# Homo sapiens CCR1, C-C chemokine receptor type 1

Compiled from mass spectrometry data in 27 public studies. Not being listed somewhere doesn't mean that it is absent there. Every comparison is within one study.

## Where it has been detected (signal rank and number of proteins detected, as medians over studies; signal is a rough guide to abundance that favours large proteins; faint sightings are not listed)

- OCI-AML3 cells	rank 1400 of 4300 (1 study)
- iPSC-derived microglia	rank 2800 of 6700 (2 studies, 1800 to 3700)
- MV4-11 cells	rank 2600 of 5300 (2 studies, 2600 to 2700)
- macrophages	rank 2400 of 3900 (1 study)
- AML cells	rank 3200 of 6600 (1 study)
- monocyte-derived macrophages	rank 2900 of 5100 (2 studies, 2900 to 3000)
- THP-1 macrophages	rank 2600 of 4000 (2 studies, 2100 to 3200)
- iPSC-derived macrophages	rank 4500 of 9100 (1 study)
- A2780 cells	rank 4200 of 7600 (2 studies, 3800 to 4500)
- microglia	rank 4100 of 7200 (1 study)
- OPM-2 cells	rank 4900 of 8100 (1 study)

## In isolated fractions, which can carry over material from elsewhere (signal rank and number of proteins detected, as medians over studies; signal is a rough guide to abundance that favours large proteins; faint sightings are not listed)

- monocytes, cell surface	rank 130 of 500 (1 study)
- THP-1 cells, cell surface	rank 140 of 540 (1 study)
- myeloma plasma cells, cell surface	rank 320 of 2000 (1 study)
- RPMI 8226 cells, cell surface	rank 790 of 3400 (1 study)

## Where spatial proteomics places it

- plasma membrane	THP-1 cells

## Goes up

- human acute myeloid leukaemia cells | TGS1 knockdown vs control shRNA | 2.4-fold (n=3)
- human Calu-3 lung adenocarcinoma cells | ancestral SARS-CoV-2 (7 days) vs UV-inactivated ancestral virus | 1.9-fold (n=3)
- human Calu-3 lung adenocarcinoma cells | ancestral SARS-CoV-2 (7 days) vs not infected | 1.9-fold (n=3)
- human Calu-3 lung adenocarcinoma cells | alpha variant SARS-CoV-2 (7 days) vs not infected | 3.1-fold (n=3)
- primary human CD4 T cells | 100 U interferon-beta vs vehicle at time point 6 | 2.4-fold (n=4)
- primary human CD4 T cells | 100 U interferon-beta vs vehicle at time point 7 | 3.6-fold (n=4)
- primary human CD4 T cells | 1000 U interferon-beta vs vehicle at time point 7 | 4-fold (n=4)
- human HL-60 clone 15 cells | sodium butyrate (0.5 mM, 5 days) vs undifferentiated | 6.2-fold (n=4)
- human HL-60 clone 15 cells | sodium butyrate plus IL-5 (5 days) vs undifferentiated | 7.8-fold (n=4)
- human Huh7 hepatoma cells | 10 mM FAC vs untreated | 1.5-fold (n=4)
- human Huh7 hepatoma cells | 10 mM FAC with copper vs untreated | 1.7-fold (n=4)

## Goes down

- human iPSC-derived macrophages (KOLF2 line) differentiated in culture | LPS (24 h) vs unstimulated | 2.1-fold (n=3)
- human monocyte-derived dendritic cells differentiated in culture from blood monocytes | LPS (4 h) vs untreated | 2.2-fold (n=5)
- human OCI-AML3 acute myeloid leukemia cells with doxycycline-induced sgRNA expression | ALAS1 sgRNA vs scrambled sgRNA, 6 days after doxycycline | 1.5-fold (n=4)

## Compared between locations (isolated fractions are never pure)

- Homo sapiens | whole adipose tissue vs stromal vascular fraction | 6.3-fold lower (n=7)

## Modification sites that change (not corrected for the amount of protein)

- S341 phosphorylation (P32246): human cardiac myocytes (HCM) in culture | 10% serum (10 min) vs untreated | 25-fold lower (n=4)
- S352 phosphorylation (P32246): primary human monocyte-derived macrophages differentiated in vitro from blood CD14+ monocytes | M2a (M-CSF, then IL-4 and IL-13) vs M1 (GM-CSF, then LPS and IFN-γ) | 16-fold higher (n=4)